== Mus musculus Ankrd54, Ankyrin repeat domain-containing protein 54 ==

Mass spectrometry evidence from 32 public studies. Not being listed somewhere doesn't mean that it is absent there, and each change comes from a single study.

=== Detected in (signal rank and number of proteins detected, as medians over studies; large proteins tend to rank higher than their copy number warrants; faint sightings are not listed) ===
* γδT17 cells; rank 2800 of 6100 (1 study)
* mast cells; rank 3500 of 6600 (1 study)
* subcutaneous adipose tissue; rank 4200 of 8700 (1 study)
* CD8+ T cells; rank 4100 of 7900 (1 study)
* visceral adipose tissue; rank 4400 of 8700 (1 study)
* mIMCD3 cells; rank 3500 of 5500 (1 study)
* lung; rank 3600 of 5600 (2 studies, 1600 to 5500)
* CD4+ T cells; rank 3800 of 6100 (1 study)
* neural retina; rank 3700 of 5300 (1 study)
* MutuDC cells; rank 4100 of 6400 (1 study)
* pluripotent stem cells; rank 4400 of 7000 (1 study)
* B16-F10 cells; rank 4600 of 7400 (1 study)
* liver sinusoidal endothelial cells; rank 4300 of 6500 (1 study)
* kidney glomerulus; rank 5100 of 8800 (1 study)
* brown adipose tissue; rank 4800 of 7900 (1 study)
* NIH-3T3 cells; rank 4500 of 6800 (1 study)
* T cells; rank 4700 of 7400 (1 study)
* microglia; rank 5100 of 8300 (2 studies, 4800 to 5300)
* Th2 cells; rank 4800 of 7200 (1 study)
* embryonic fibroblasts; rank 5400 of 9000 (1 study)
* pancreatic cancer cells; rank 4900 of 7100 (1 study)
* BV-2 cells; rank 5200 of 8100 (1 study)
* blood progenitor cells; rank 5500 of 8300 (1 study)
* bone marrow-derived macrophages; rank 5400 of 7800 (1 study)
* MIN6 cells; rank 5800 of 8300 (1 study)
* cortical neurons; rank 5800 of 8600 (1 study)
* brain; rank 6700 of 9900 (1 study)

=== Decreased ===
* activated vs naive [primary B cells from mouse lymph nodes]: quantified only in Naive (n=3)
* LPS and IL-4 (24 h) vs naive [CD19+ B cells sorted from lymph nodes of adult C57BL/6 mice]: 2x (n=3)
* anti-CD40 (40 h) vs naive [B cells purified from lymph nodes of adult C57BL/6 mice]: 2.1x (n=3)
* anti-CD40 + IL-4 (40 h) vs naive [B cells purified from lymph nodes of adult C57BL/6 mice]: 2x (n=3)
* anti-IgM (40 h) vs naive [B cells purified from lymph nodes of adult C57BL/6 mice]: 2.1x (n=3)
* anti-IgM + anti-CD40 (40 h) vs naive [B cells purified from lymph nodes of adult C57BL/6 mice]: 1.9x (n=3); this study has 2 more such comparisons
* CD3/CD28 activation for 24 h vs non-stimulated, empty vector [primary CD4+ T cells from mice transduced with an empty vector]: 1.5x (n=4)
* wild-type C. rodentium-attached cells (6 dpi) vs uninfected [EpCAM+ colonic epithelial cells sorted from distal colon of C57BL/6 mice]: 2.2x (n=3)
* CRM12 C. rodentium-attached cells (6 dpi) vs uninfected [EpCAM+ colonic epithelial cells sorted from distal colon of C57BL/6 mice]: 2.1x (n=3)
* C. rodentium-attached vs non-attached cells, wild-type infection at 6 dpi [EpCAM+ colonic epithelial cells sorted from distal colon of C57BL/6 mice]: 1.6x (n=3)
* C. rodentium-attached vs non-attached cells, CRM12 infection at 6 dpi [EpCAM+ colonic epithelial cells sorted from distal colon of C57BL/6 mice]: 1.4x (n=3)
* Clpp knockout vs control, both with non-targeting siRNA [immortalized mouse embryonic fibroblasts]: quantified only in control (n=3)
* beta-cell Vps41 knockout vs floxed control [pancreatic islets of female mice]: 2.1x (n=3)

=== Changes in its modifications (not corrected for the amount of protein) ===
* S12 phosphorylation (Q91WK7): JAK2 V617F vs wild-type JAK2, both untreated [mouse Ba/F3 pro-B cells expressing JAK2]: quantified only in WT untreated (n=4)
* S12 phosphorylation (Q91WK7): EPO vs untreated, wild-type JAK2 [mouse Ba/F3 pro-B cells expressing JAK2]: quantified only in WT untreated (n=4)